Title: Oryza sativa 24K23.3 – glucose-6-phosphate 1-epimerase

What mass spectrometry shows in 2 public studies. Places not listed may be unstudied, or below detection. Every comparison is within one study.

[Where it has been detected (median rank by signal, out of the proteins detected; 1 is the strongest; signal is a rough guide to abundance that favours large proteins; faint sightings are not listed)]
shoot (Oryza sativa with Rhizoctonia solani)	no. 960 of 4300 (1 study)
shoot	no. 1100 of 4300 (1 study)
seedling	no. 1400 of 4200 (1 study)